# HP (Haptoglobin) in Macaca mulatta

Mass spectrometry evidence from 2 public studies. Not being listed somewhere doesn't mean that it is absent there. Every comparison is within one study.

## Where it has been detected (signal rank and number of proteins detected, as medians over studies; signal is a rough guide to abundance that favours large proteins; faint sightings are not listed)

• aqueous humor [rank 10 of 170 (1 study)]
• cerebrospinal fluid [rank 37 of 750 (1 study)]

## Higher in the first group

• aqueous humor of rhesus macaques with porcine corneal xenografts; rejection ongoing vs surviving non-rejected graft: 2.9x (n=5)
• aqueous humor of rhesus macaques with porcine corneal xenografts; graft rejection vs surviving non-rejected graft: 3x (n=5)